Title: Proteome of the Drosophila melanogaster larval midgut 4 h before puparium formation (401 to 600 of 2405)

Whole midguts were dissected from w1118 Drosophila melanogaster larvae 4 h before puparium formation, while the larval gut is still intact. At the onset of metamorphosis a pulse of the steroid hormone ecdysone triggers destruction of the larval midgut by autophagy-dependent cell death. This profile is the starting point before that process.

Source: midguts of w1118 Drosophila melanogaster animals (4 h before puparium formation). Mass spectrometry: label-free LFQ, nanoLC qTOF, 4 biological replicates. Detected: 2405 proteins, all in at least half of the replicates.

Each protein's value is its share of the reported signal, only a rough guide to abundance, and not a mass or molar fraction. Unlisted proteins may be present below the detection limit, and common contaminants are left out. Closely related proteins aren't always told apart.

{"Rank": 401, "Gene": "Prosalpha1", "Name": "Proteasome subunit alpha type-6", "Share (%)": 0.059, "Seen in": "4/4"}
{"Rank": 402, "Gene": "Pgd", "Name": "6-phosphogluconate dehydrogenase, decarboxylating", "Share (%)": 0.059, "Seen in": "4/4"}
{"Rank": 403, "Gene": "eff", "Name": "Ubiquitin-conjugating enzyme E2-17 kDa", "Share (%)": 0.058, "Seen in": "4/4"}
{"Rank": 404, "Gene": "TppII", "Name": "Tripeptidyl-peptidase 2", "Share (%)": 0.058, "Seen in": "4/4"}
{"Rank": 405, "Gene": "CG1733", "Name": "LD47544p", "Share (%)": 0.058, "Seen in": "4/4"}
{"Rank": 406, "Gene": "Dmel\\CG9577", "Name": "Delta(3,5)-Delta(2,4)-dienoyl-CoA isomerase, mitochondrial", "Share (%)": 0.058, "Seen in": "4/4"}
{"Rank": 407, "Gene": "Rpn13", "Name": "Proteasomal ubiquitin receptor ADRM1 homolog", "Share (%)": 0.058, "Seen in": "4/4"}
{"Rank": 408, "Gene": "Glo1", "Name": "Glyoxalase 1", "Share (%)": 0.058, "Seen in": "4/4"}
{"Rank": 409, "Gene": "ATPsynCF6", "Name": "ATP synthase-coupling factor 6, mitochondrial", "Share (%)": 0.058, "Seen in": "4/4"}
{"Rank": 410, "Gene": "coro", "Name": "Coronin", "Share (%)": 0.058, "Seen in": "4/4"}
{"Rank": 411, "Gene": "Pdxk", "Name": "Pyridoxal kinase", "Share (%)": 0.057, "Seen in": "4/4"}
{"Rank": 412, "Gene": "RpS21", "Name": "Small ribosomal subunit protein eS21", "Share (%)": 0.057, "Seen in": "4/4"}
{"Rank": 413, "Gene": "AP-1-2beta", "Name": "AP complex subunit beta", "Share (%)": 0.057, "Seen in": "4/4"}
{"Rank": 414, "Gene": "Prosalpha6", "Name": "Proteasome subunit alpha type-1", "Share (%)": 0.057, "Seen in": "4/4"}
{"Rank": 415, "Gene": "RpS13", "Name": "Small ribosomal subunit protein uS15", "Share (%)": 0.057, "Seen in": "4/4"}
{"Rank": 416, "Gene": "Rpt2", "Name": "26S proteasome regulatory subunit 4", "Share (%)": 0.057, "Seen in": "4/4"}
{"Rank": 417, "Gene": "Clic", "Name": "Chloride intracellular channel Clic", "Share (%)": 0.057, "Seen in": "4/4"}
{"Rank": 418, "Gene": "Npc2a", "Name": "NPC intracellular cholesterol transporter 2 homolog a", "Share (%)": 0.057, "Seen in": "4/4"}
{"Rank": 419, "Gene": "Prosalpha7", "Name": "Proteasome subunit alpha type-3", "Share (%)": 0.056, "Seen in": "4/4"}
{"Rank": 420, "Gene": "GstD4", "Name": "Glutathione S-transferase D4", "Share (%)": 0.056, "Seen in": "4/4"}
{"Rank": 421, "Gene": "LManII", "Name": "Alpha-mannosidase", "Share (%)": 0.056, "Seen in": "4/4"}
{"Rank": 422, "Gene": "GstD9", "Name": "Glutathione S transferase D9, isoform A", "Share (%)": 0.056, "Seen in": "4/4"}
{"Rank": 423, "Gene": "Hel25E", "Name": "ATP-dependent RNA helicase WM6", "Share (%)": 0.056, "Seen in": "4/4"}
{"Rank": 424, "Gene": "AnxB9", "Name": "Annexin B9", "Share (%)": 0.056, "Seen in": "4/4"}
{"Rank": 425, "Gene": "Ugt37A2", "Name": "UDP-glycosyltransferase family 37 member A2", "Share (%)": 0.055, "Seen in": "4/4"}
{"Rank": 426, "Gene": "AMPdeam", "Name": "AMP deaminase, isoform E", "Share (%)": 0.055, "Seen in": "4/4"}
{"Rank": 427, "Gene": "Sod2", "Name": "Superoxide dismutase [Mn], mitochondrial", "Share (%)": 0.055, "Seen in": "4/4"}
{"Rank": 428, "Gene": "CG7953", "Name": "CG7953-PA", "Share (%)": 0.055, "Seen in": "4/4"}
{"Rank": 429, "Gene": "Pmp70", "Name": "Pmp70, isoform C", "Share (%)": 0.055, "Seen in": "4/4"}
{"Rank": 430, "Gene": "eIF3l", "Name": "Eukaryotic translation initiation factor 3 subunit L", "Share (%)": 0.055, "Seen in": "4/4"}
{"Rank": 431, "Gene": "Karybeta3", "Name": "SD05186p", "Share (%)": 0.055, "Seen in": "4/4"}
{"Rank": 432, "Gene": "CCT6", "Name": "Chaperonin containing TCP1 subunit 6", "Share (%)": 0.054, "Seen in": "4/4"}
{"Rank": 433, "Gene": "Pp1-87B", "Name": "Serine/threonine-protein phosphatase alpha-2 isoform", "Share (%)": 0.054, "Seen in": "4/4"}
{"Rank": 434, "Gene": "RpL27A", "Name": "Large ribosomal subunit protein uL15", "Share (%)": 0.054, "Seen in": "4/4"}
{"Rank": 435, "Gene": "CCT3", "Name": "T-complex protein 1 subunit gamma", "Share (%)": 0.054, "Seen in": "4/4"}
{"Rank": 436, "Gene": "eIF3m", "Name": "Eukaryotic translation initiation factor 3 subunit M", "Share (%)": 0.054, "Seen in": "4/4"}
{"Rank": 437, "Gene": "Ahcy", "Name": "Adenosylhomocysteinase", "Share (%)": 0.054, "Seen in": "4/4"}
{"Rank": 438, "Gene": "LysS", "Name": "Lysozyme S", "Share (%)": 0.053, "Seen in": "4/4"}
{"Rank": 439, "Gene": "SsRbeta", "Name": "Translocon-associated protein subunit beta", "Share (%)": 0.053, "Seen in": "4/4"}
{"Rank": 440, "Gene": "ND-30", "Name": "NADH dehydrogenase [ubiquinone] iron-sulfur protein 3, mitochondrial", "Share (%)": 0.053, "Seen in": "4/4"}
{"Rank": 441, "Gene": "Dmel\\CG15534", "Name": "Sphingomyelin phosphodiesterase", "Share (%)": 0.053, "Seen in": "4/4"}
{"Rank": 442, "Gene": "CCT8", "Name": "T-complex protein 1 subunit theta", "Share (%)": 0.053, "Seen in": "4/4"}
{"Rank": 443, "Gene": "sqh", "Name": "Myosin regulatory light chain sqh", "Share (%)": 0.053, "Seen in": "4/4"}
{"Rank": 444, "Gene": "Rpn5", "Name": "GH11341p", "Share (%)": 0.052, "Seen in": "4/4"}
{"Rank": 445, "Gene": "EfTuM", "Name": "Elongation factor Tu", "Share (%)": 0.052, "Seen in": "4/4"}
{"Rank": 446, "Gene": "skap", "Name": "Succinate-CoA ligase subunit beta", "Share (%)": 0.052, "Seen in": "4/4"}
{"Rank": 447, "Gene": "Pld3", "Name": "CG9248, isoform A", "Share (%)": 0.052, "Seen in": "4/4"}
{"Rank": 448, "Gene": "EG:BACR7A4.14", "Name": "EG:BACR7A4.14 protein", "Share (%)": 0.052, "Seen in": "4/4"}
{"Rank": 449, "Gene": "l(1)G0320", "Name": "Translocon-associated protein subunit alpha", "Share (%)": 0.052, "Seen in": "4/4"}
{"Rank": 450, "Gene": "Kr-h2", "Name": "Krueppel homolog 2", "Share (%)": 0.052, "Seen in": "4/4"}
{"Rank": 451, "Gene": "PMCA", "Name": "Calcium-transporting ATPase", "Share (%)": 0.052, "Seen in": "4/4"}
{"Rank": 452, "Gene": "kcc", "Name": "Kazachoc, isoform A", "Share (%)": 0.051, "Seen in": "4/4"}
{"Rank": 453, "Gene": "eIF2alpha", "Name": "Eukaryotic translation initiation factor 2 subunit 1", "Share (%)": 0.051, "Seen in": "4/4"}
{"Rank": 454, "Gene": "Gapdh1", "Name": "Glyceraldehyde-3-phosphate dehydrogenase 1", "Share (%)": 0.051, "Seen in": "4/4"}
{"Rank": 455, "Gene": "Prosalpha4", "Name": "Proteasome subunit alpha type-7-1", "Share (%)": 0.051, "Seen in": "4/4"}
{"Rank": 456, "Gene": "l(2)efl", "Name": "Protein lethal(2)essential for life", "Share (%)": 0.051, "Seen in": "4/4"}
{"Rank": 457, "Gene": "Dmel\\CG31087", "Name": "Uncharacterized protein, isoform A", "Share (%)": 0.051, "Seen in": "4/4"}
{"Rank": 458, "Gene": "CtsL1", "Name": "Cathepsin L1", "Share (%)": 0.051, "Seen in": "4/4"}
{"Rank": 459, "Gene": "OstDelta", "Name": "Oligosaccharide transferase delta subunit, isoform B", "Share (%)": 0.051, "Seen in": "4/4"}
{"Rank": 460, "Gene": "SdhB", "Name": "Succinate dehydrogenase [ubiquinone] iron-sulfur subunit, mitochondrial", "Share (%)": 0.051, "Seen in": "4/4"}
{"Rank": 461, "Gene": "Rpn6", "Name": "26S proteasome non-ATPase regulatory subunit 11", "Share (%)": 0.051, "Seen in": "4/4"}
{"Rank": 462, "Gene": "Cisd", "Name": "CDGSH iron-sulfur domain protein", "Share (%)": 0.051, "Seen in": "4/4"}
{"Rank": 463, "Gene": "RpL34a", "Name": "Large ribosomal subunit protein eL34", "Share (%)": 0.051, "Seen in": "3/4"}
{"Rank": 464, "Gene": "COX7A", "Name": "Cytochrome c oxidase subunit 7A, mitochondrial", "Share (%)": 0.051, "Seen in": "4/4"}
{"Rank": 465, "Gene": "Mf", "Name": "Mf4 protein", "Share (%)": 0.05, "Seen in": "4/4"}
{"Rank": 466, "Gene": "cype", "Name": "Cyclope, isoform A", "Share (%)": 0.05, "Seen in": "4/4"}
{"Rank": 467, "Gene": "ApepP", "Name": "Xaa-Pro aminopeptidase ApepP", "Share (%)": 0.05, "Seen in": "4/4"}
{"Rank": 468, "Gene": "msk", "Name": "D-Importin 7/RanBP7", "Share (%)": 0.05, "Seen in": "4/4"}
{"Rank": 469, "Gene": "mod", "Name": "DNA-binding protein modulo", "Share (%)": 0.05, "Seen in": "4/4"}
{"Rank": 470, "Gene": "cora", "Name": "Protein 4.1 homolog", "Share (%)": 0.05, "Seen in": "4/4"}
{"Rank": 471, "Gene": "Uggt", "Name": "UDP-glucose:glycoprotein glucosyltransferase", "Share (%)": 0.05, "Seen in": "4/4"}
{"Rank": 472, "Gene": "Bacc", "Name": "Bacchus", "Share (%)": 0.05, "Seen in": "4/4"}
{"Rank": 473, "Gene": "GstO2", "Name": "Glutathione S transferase O2, isoform B", "Share (%)": 0.05, "Seen in": "4/4"}
{"Rank": 474, "Gene": "Phgdh", "Name": "GH03305p", "Share (%)": 0.05, "Seen in": "4/4"}
{"Rank": 475, "Gene": "RpL36", "Name": "Large ribosomal subunit protein eL36", "Share (%)": 0.05, "Seen in": "4/4"}
{"Rank": 476, "Gene": "eEF1delta", "Name": "Probable elongation factor 1-delta", "Share (%)": 0.05, "Seen in": "4/4"}
{"Rank": 477, "Gene": "TpnC73F", "Name": "Troponin C, isoform 3", "Share (%)": 0.05, "Seen in": "4/4"}
{"Rank": 478, "Gene": "RpL12", "Name": "Large ribosomal subunit protein uL11", "Share (%)": 0.05, "Seen in": "4/4"}
{"Rank": 479, "Gene": "Dmel\\CG9021", "Name": "CG9021, isoform A", "Share (%)": 0.05, "Seen in": "4/4"}
{"Rank": 480, "Gene": "sqd", "Name": "RNA-binding protein squid", "Share (%)": 0.049, "Seen in": "4/4"}
{"Rank": 481, "Gene": "Dmel\\CG3106", "Name": "CG3106, isoform A", "Share (%)": 0.049, "Seen in": "4/4"}
{"Rank": 482, "Gene": "twr", "Name": "Signal peptidase complex catalytic subunit SEC11", "Share (%)": 0.049, "Seen in": "4/4"}
{"Rank": 483, "Gene": "eIF4G", "Name": "Eukaryotic translation initiation factor 4G, isoform A", "Share (%)": 0.049, "Seen in": "4/4"}
{"Rank": 484, "Gene": "Dmel\\CG4377", "Name": "GH06474p", "Share (%)": 0.049, "Seen in": "4/4"}
{"Rank": 485, "Gene": "vanin-like", "Name": "Vanin-like protein 1", "Share (%)": 0.049, "Seen in": "4/4"}
{"Rank": 486, "Gene": "Rab11", "Name": "Rab11", "Share (%)": 0.049, "Seen in": "4/4"}
{"Rank": 487, "Gene": "bel", "Name": "ATP-dependent RNA helicase bel", "Share (%)": 0.049, "Seen in": "4/4"}
{"Rank": 488, "Gene": "CCT7", "Name": "T-complex protein 1 subunit eta", "Share (%)": 0.048, "Seen in": "4/4"}
{"Rank": 489, "Gene": "NTPase", "Name": "nucleoside diphosphate phosphatase", "Share (%)": 0.048, "Seen in": "4/4"}
{"Rank": 490, "Gene": "sgl", "Name": "UDP-glucose 6-dehydrogenase", "Share (%)": 0.048, "Seen in": "4/4"}
{"Rank": 491, "Gene": "Psat", "Name": "Phosphoserine aminotransferase", "Share (%)": 0.048, "Seen in": "4/4"}
{"Rank": 492, "Gene": "PH4alphaPV", "Name": "procollagen-proline 4-dioxygenase", "Share (%)": 0.048, "Seen in": "4/4"}
{"Rank": 493, "Gene": "deltaCOP", "Name": "Coat protein (Coatomer) delta, isoform B", "Share (%)": 0.048, "Seen in": "4/4"}
{"Rank": 494, "Gene": "su(r)", "Name": "Dihydropyrimidine dehydrogenase", "Share (%)": 0.047, "Seen in": "4/4"}
{"Rank": 495, "Gene": "Mitofilin", "Name": "MICOS complex subunit Mic60", "Share (%)": 0.047, "Seen in": "4/4"}
{"Rank": 496, "Gene": "Fer2LCH", "Name": "Ferritin light chain", "Share (%)": 0.047, "Seen in": "4/4"}
{"Rank": 497, "Gene": "Rpt3", "Name": "26S proteasome regulatory complex subunit p48A", "Share (%)": 0.047, "Seen in": "4/4"}
{"Rank": 498, "Gene": "Arp3", "Name": "Actin-related protein 3", "Share (%)": 0.047, "Seen in": "4/4"}
{"Rank": 499, "Gene": "jar", "Name": "Myosin heavy chain 95F", "Share (%)": 0.047, "Seen in": "4/4"}
{"Rank": 500, "Gene": "bic", "Name": "Transcription factor BTF3", "Share (%)": 0.047, "Seen in": "4/4"}
{"Rank": 501, "Gene": "GstE9", "Name": "Glutathione S transferase E9", "Share (%)": 0.047, "Seen in": "4/4"}
{"Rank": 502, "Gene": "GluProRS", "Name": "Bifunctional glutamate/proline--tRNA ligase", "Share (%)": 0.046, "Seen in": "4/4"}
{"Rank": 503, "Gene": "Fkbp12", "Name": "Peptidyl-prolyl cis-trans isomerase Fkbp12", "Share (%)": 0.046, "Seen in": "4/4"}
{"Rank": 504, "Gene": "ben", "Name": "Ubiquitin-conjugating enzyme E2 N", "Share (%)": 0.046, "Seen in": "4/4"}
{"Rank": 505, "Gene": "Bsg", "Name": "Basigin, isoform A", "Share (%)": 0.046, "Seen in": "4/4"}
{"Rank": 506, "Gene": "GlyRS", "Name": "Glycine--tRNA ligase", "Share (%)": 0.046, "Seen in": "4/4"}
{"Rank": 507, "Gene": "Khc", "Name": "Kinesin heavy chain", "Share (%)": 0.046, "Seen in": "4/4"}
{"Rank": 508, "Gene": "eIF3h", "Name": "Eukaryotic translation initiation factor 3 subunit H", "Share (%)": 0.046, "Seen in": "4/4"}
{"Rank": 509, "Gene": "Rpt5", "Name": "26S proteasome regulatory complex subunit p50", "Share (%)": 0.046, "Seen in": "4/4"}
{"Rank": 510, "Gene": "Dmel\\CG31789", "Name": "LP09219p", "Share (%)": 0.046, "Seen in": "4/4"}
{"Rank": 511, "Gene": "Rm62", "Name": "ATP-dependent RNA helicase p62", "Share (%)": 0.046, "Seen in": "4/4"}
{"Rank": 512, "Gene": "Aats-ile", "Name": "Isoleucyl-tRNA synthetase, isoform A", "Share (%)": 0.046, "Seen in": "4/4"}
{"Rank": 513, "Gene": "Mgstl", "Name": "Microsomal glutathione S-transferase-like, isoform A", "Share (%)": 0.046, "Seen in": "4/4"}
{"Rank": 514, "Gene": "Dmel\\CG5597", "Name": "GH04238p", "Share (%)": 0.046, "Seen in": "4/4"}
{"Rank": 515, "Gene": "GstT1", "Name": "Glutathione S transferase T1", "Share (%)": 0.045, "Seen in": "4/4"}
{"Rank": 516, "Gene": "cpb", "Name": "F-actin-capping protein subunit beta", "Share (%)": 0.045, "Seen in": "4/4"}
{"Rank": 517, "Gene": "Cnx99A", "Name": "AT22968p", "Share (%)": 0.045, "Seen in": "4/4"}
{"Rank": 518, "Gene": "RpS23", "Name": "Small ribosomal subunit protein uS12", "Share (%)": 0.045, "Seen in": "4/4"}
{"Rank": 519, "Gene": "Dmel\\CG2004", "Name": "CG2004, isoform A", "Share (%)": 0.045, "Seen in": "4/4"}
{"Rank": 520, "Gene": "colt", "Name": "Congested-like trachea protein", "Share (%)": 0.045, "Seen in": "4/4"}
{"Rank": 521, "Gene": "Dmel\\CG9903", "Name": "P3 protein", "Share (%)": 0.045, "Seen in": "4/4"}
{"Rank": 522, "Gene": "Idh3b", "Name": "CG6439, isoform A", "Share (%)": 0.045, "Seen in": "4/4"}
{"Rank": 523, "Gene": "Dmel\\CG6180", "Name": "GH25425p", "Share (%)": 0.045, "Seen in": "4/4"}
{"Rank": 524, "Gene": "alpha-Est5", "Name": "Alpha-Esterase-5, isoform B", "Share (%)": 0.044, "Seen in": "4/4"}
{"Rank": 525, "Gene": "Rdh1", "Name": "NADP-retinol dehydrogenase", "Share (%)": 0.044, "Seen in": "4/4"}
{"Rank": 526, "Gene": "AANATL3", "Name": "aralkylamine N-acetyltransferase", "Share (%)": 0.044, "Seen in": "4/4"}
{"Rank": 527, "Gene": "Nipsnap", "Name": "Protein NipSnap", "Share (%)": 0.044, "Seen in": "4/4"}
{"Rank": 528, "Gene": "Pdhb", "Name": "Pyruvate dehydrogenase E1 component subunit beta, mitochondrial", "Share (%)": 0.044, "Seen in": "4/4"}
{"Rank": 529, "Gene": "Rab2", "Name": "Ras-related protein Rab-2", "Share (%)": 0.044, "Seen in": "4/4"}
{"Rank": 530, "Gene": "GS", "Name": "Glutathione synthetase", "Share (%)": 0.044, "Seen in": "4/4"}
{"Rank": 531, "Gene": "M9PCG1", "Name": "Dihydrolipoamide acetyltransferase component of pyruvate dehydrogenase complex", "Share (%)": 0.044, "Seen in": "4/4"}
{"Rank": 532, "Gene": "Fbp1", "Name": "Fat-body protein 1", "Share (%)": 0.044, "Seen in": "4/4"}
{"Rank": 533, "Gene": "Dmel\\CG13893", "Name": "RE68566p", "Share (%)": 0.044, "Seen in": "4/4"}
{"Rank": 534, "Gene": "Pgant4", "Name": "N-acetylgalactosaminyltransferase 4", "Share (%)": 0.044, "Seen in": "4/4"}
{"Rank": 535, "Gene": "RpL31", "Name": "Large ribosomal subunit protein eL31", "Share (%)": 0.044, "Seen in": "4/4"}
{"Rank": 536, "Gene": "LanB1", "Name": "Laminin subunit beta-1", "Share (%)": 0.043, "Seen in": "4/4"}
{"Rank": 537, "Gene": "RpL21", "Name": "Large ribosomal subunit protein eL21", "Share (%)": 0.043, "Seen in": "4/4"}
{"Rank": 538, "Gene": "Manf", "Name": "Mesencephalic astrocyte-derived neurotrophic factor homolog", "Share (%)": 0.043, "Seen in": "4/4"}
{"Rank": 539, "Gene": "CG5174", "Name": "LD44733p", "Share (%)": 0.043, "Seen in": "4/4"}
{"Rank": 540, "Gene": "Tmem214", "Name": "AT01533p", "Share (%)": 0.043, "Seen in": "4/4"}
{"Rank": 541, "Gene": "Pepck2", "Name": "Phosphoenolpyruvate carboxykinase [GTP]", "Share (%)": 0.043, "Seen in": "4/4"}
{"Rank": 542, "Gene": "Hsp68", "Name": "Heat shock protein 68", "Share (%)": 0.043, "Seen in": "4/4"}
{"Rank": 543, "Gene": "COX5B", "Name": "Cytochrome c oxidase subunit 5B, isoform A", "Share (%)": 0.043, "Seen in": "4/4"}
{"Rank": 544, "Gene": "Mec2", "Name": "Mec2", "Share (%)": 0.043, "Seen in": "4/4"}
{"Rank": 545, "Gene": "mt:CoI", "Name": "Cytochrome c oxidase subunit 1", "Share (%)": 0.043, "Seen in": "3/4"}
{"Rank": 546, "Gene": "Akap200", "Name": "A kinase anchor protein 200, isoform D", "Share (%)": 0.043, "Seen in": "4/4"}
{"Rank": 547, "Gene": "ND-PDSW", "Name": "CG8844 protein", "Share (%)": 0.043, "Seen in": "4/4"}
{"Rank": 548, "Gene": "ND-49", "Name": "Complex I-49kD", "Share (%)": 0.043, "Seen in": "4/4"}
{"Rank": 549, "Gene": "Mlc1", "Name": "Myosin light chain alkali", "Share (%)": 0.043, "Seen in": "4/4"}
{"Rank": 550, "Gene": "eIF3d1", "Name": "Eukaryotic translation initiation factor 3 subunit D-1", "Share (%)": 0.042, "Seen in": "4/4"}
{"Rank": 551, "Gene": "Cct5", "Name": "T-complex chaperonin 5, isoform B", "Share (%)": 0.042, "Seen in": "4/4"}
{"Rank": 552, "Gene": "UQCR-Q", "Name": "Cytochrome b-c1 complex subunit 8", "Share (%)": 0.042, "Seen in": "4/4"}
{"Rank": 553, "Gene": "dHspB8", "Name": "LD37169p", "Share (%)": 0.042, "Seen in": "4/4"}
{"Rank": 554, "Gene": "CT19169", "Name": "GH09241p", "Share (%)": 0.042, "Seen in": "4/4"}
{"Rank": 555, "Gene": "Dlst", "Name": "Dihydrolipoyllysine-residue succinyltransferase component of 2-oxoglutarate dehydrogenase complex, mitochondrial", "Share (%)": 0.042, "Seen in": "4/4"}
{"Rank": 556, "Gene": "Agpat4", "Name": "CG4753, isoform A", "Share (%)": 0.042, "Seen in": "4/4"}
{"Rank": 557, "Gene": "RpL30", "Name": "Large ribosomal subunit protein eL30", "Share (%)": 0.042, "Seen in": "3/4"}
{"Rank": 558, "Gene": "Aats-val-RA", "Name": "Valine--tRNA ligase", "Share (%)": 0.041, "Seen in": "4/4"}
{"Rank": 559, "Gene": "Q9VU22", "Name": "DNA/RNA non-specific endonuclease domain-containing protein", "Share (%)": 0.041, "Seen in": "4/4"}
{"Rank": 560, "Gene": "Dmel\\CG31198", "Name": "Aminopeptidase", "Share (%)": 0.041, "Seen in": "4/4"}
{"Rank": 561, "Gene": "Mipp1", "Name": "Multiple inositol polyphosphate phosphatase 1", "Share (%)": 0.041, "Seen in": "4/4"}
{"Rank": 562, "Gene": "L2HGDH", "Name": "L-2-hydroxyglutarate dehydrogenase, mitochondrial", "Share (%)": 0.041, "Seen in": "4/4"}
{"Rank": 563, "Gene": "RpLP2", "Name": "Large ribosomal subunit protein P2", "Share (%)": 0.041, "Seen in": "4/4"}
{"Rank": 564, "Gene": "CG4572-RC", "Name": "Carboxypeptidase", "Share (%)": 0.041, "Seen in": "4/4"}
{"Rank": 565, "Gene": "Prosalpha3", "Name": "Proteasome subunit alpha type-4", "Share (%)": 0.041, "Seen in": "4/4"}
{"Rank": 566, "Gene": "Jwa", "Name": "PRA1 family protein", "Share (%)": 0.041, "Seen in": "4/4"}
{"Rank": 567, "Gene": "Dmel\\CG10527", "Name": "Farnesoic acid O-methyl transferase domain-containing protein", "Share (%)": 0.041, "Seen in": "4/4"}
{"Rank": 568, "Gene": "LanB2", "Name": "Laminin subunit gamma-1", "Share (%)": 0.041, "Seen in": "4/4"}
{"Rank": 569, "Gene": "eIF3k", "Name": "Eukaryotic translation initiation factor 3 subunit K", "Share (%)": 0.041, "Seen in": "4/4"}
{"Rank": 570, "Gene": "Etf-QO", "Name": "Electron transfer flavoprotein-ubiquinone oxidoreductase, mitochondrial", "Share (%)": 0.04, "Seen in": "4/4"}
{"Rank": 571, "Gene": "RpL22", "Name": "Large ribosomal subunit protein eL22", "Share (%)": 0.04, "Seen in": "4/4"}
{"Rank": 572, "Gene": "Dmel\\CG9498", "Name": "FI04444p", "Share (%)": 0.04, "Seen in": "4/4"}
{"Rank": 573, "Gene": "CG1354", "Name": "Obg-like ATPase 1", "Share (%)": 0.04, "Seen in": "4/4"}
{"Rank": 574, "Gene": "RpL27", "Name": "60S ribosomal protein L27", "Share (%)": 0.04, "Seen in": "4/4"}
{"Rank": 575, "Gene": "Fs(2)Ket", "Name": "Importin subunit beta", "Share (%)": 0.04, "Seen in": "4/4"}
{"Rank": 576, "Gene": "Idh3g", "Name": "CG5028, isoform D", "Share (%)": 0.04, "Seen in": "4/4"}
{"Rank": 577, "Gene": "lva", "Name": "Protein lava lamp", "Share (%)": 0.04, "Seen in": "4/4"}
{"Rank": 578, "Gene": "GstT4", "Name": "GH16740p", "Share (%)": 0.04, "Seen in": "4/4"}
{"Rank": 579, "Gene": "glob1", "Name": "GEO09476p1", "Share (%)": 0.04, "Seen in": "4/4"}
{"Rank": 580, "Gene": "Arp1", "Name": "Actin-related protein 1", "Share (%)": 0.04, "Seen in": "4/4"}
{"Rank": 581, "Gene": "Q9VHI8", "Name": "Uncharacterized protein, isoform A", "Share (%)": 0.04, "Seen in": "4/4"}
{"Rank": 582, "Gene": "Nlp", "Name": "Nucleoplasmin-like protein", "Share (%)": 0.04, "Seen in": "4/4"}
{"Rank": 583, "Gene": "MRP", "Name": "ABC-type glutathione-S-conjugate transporter", "Share (%)": 0.04, "Seen in": "4/4"}
{"Rank": 584, "Gene": "l(2)gl", "Name": "Lethal(2) giant larvae protein", "Share (%)": 0.04, "Seen in": "4/4"}
{"Rank": 585, "Gene": "CG18238", "Name": "GH28815p", "Share (%)": 0.04, "Seen in": "3/4"}
{"Rank": 586, "Gene": "veil", "Name": "5'-nucleotidase", "Share (%)": 0.04, "Seen in": "4/4"}
{"Rank": 587, "Gene": "Arf4", "Name": "ADP ribosylation factor 4", "Share (%)": 0.039, "Seen in": "4/4"}
{"Rank": 588, "Gene": "RpS26", "Name": "Small ribosomal subunit protein eS26", "Share (%)": 0.039, "Seen in": "4/4"}
{"Rank": 589, "Gene": "Fkbp14", "Name": "FK506-binding protein 14 ortholog, isoform A", "Share (%)": 0.039, "Seen in": "4/4"}
{"Rank": 590, "Gene": "Bhmt", "Name": "Betaine-homocysteine S-methyltransferase", "Share (%)": 0.039, "Seen in": "4/4"}
{"Rank": 591, "Gene": "Prosbeta7", "Name": "Proteasome subunit beta type-4", "Share (%)": 0.039, "Seen in": "4/4"}
{"Rank": 592, "Gene": "CG6933-RA", "Name": "CG6933, isoform B", "Share (%)": 0.039, "Seen in": "4/4"}
{"Rank": 593, "Gene": "Spn42Da", "Name": "Serine protease inhibitor (Serpin-4)", "Share (%)": 0.039, "Seen in": "4/4"}
{"Rank": 594, "Gene": "Decay", "Name": "AT03047p", "Share (%)": 0.039, "Seen in": "4/4"}
{"Rank": 595, "Gene": "Hip1", "Name": "Huntingtin interacting protein 1 delta ANTH", "Share (%)": 0.039, "Seen in": "4/4"}
{"Rank": 596, "Gene": "epsilonCOP", "Name": "Coatomer subunit epsilon", "Share (%)": 0.039, "Seen in": "4/4"}
{"Rank": 597, "Gene": "Rpn8", "Name": "26S proteasome non-ATPase regulatory subunit 7", "Share (%)": 0.039, "Seen in": "4/4"}
{"Rank": 598, "Gene": "TpnC47D", "Name": "Troponin C, isoform 2", "Share (%)": 0.039, "Seen in": "4/4"}
{"Rank": 599, "Gene": "Dmel\\CG5506", "Name": "LP12049p", "Share (%)": 0.038, "Seen in": "4/4"}
{"Rank": 600, "Gene": "Tsp42Ed", "Name": "Tetraspanin", "Share (%)": 0.038, "Seen in": "4/4"}